# asrij OCIA domain-containing protein 1, Drosophila melanogaster

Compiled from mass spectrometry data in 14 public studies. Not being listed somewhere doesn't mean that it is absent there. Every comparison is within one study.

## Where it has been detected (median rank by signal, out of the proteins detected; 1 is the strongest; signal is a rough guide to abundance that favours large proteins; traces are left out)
flight muscle [rank 810 of 2200 (1 study)]
whole body [rank 1100 of 3100 (3 studies, 1000 to 1800)]
larva [rank 1500 of 5100 (2 studies, 1400 to 1500)]
prepupa [rank 1800 of 6900 (1 study)]
head [rank 1800 of 5300 (3 studies, 1200 to 2100)]
testis [rank 1900 of 5700 (1 study)]
S2R+ cells [rank 2500 of 4200 (1 study)]

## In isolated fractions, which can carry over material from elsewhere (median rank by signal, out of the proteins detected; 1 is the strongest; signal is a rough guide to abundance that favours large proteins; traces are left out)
Kc167 cells, nucleus [rank 55 of 3600 (1 study)]
S2 cells, lipid droplets [rank 800 of 4100 (1 study)]

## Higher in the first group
fat body of third instar Drosophila melanogaster larvae; POLγ exonuclease-deficient mtDNA mutator vs tamas wild-type control: 1.7x (n=4)

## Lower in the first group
dissected guts of adult female Drosophila melanogaster; P. entomophila infection (16 h) vs uninfected: 1.9x (n=5)
indirect flight muscles of adult Drosophila melanogaster; salm knockdown vs wild type: 2.2x (n=2)

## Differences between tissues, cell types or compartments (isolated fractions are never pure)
Drosophila melanogaster; jump muscle vs flight muscle: 6.8x lower (n=2)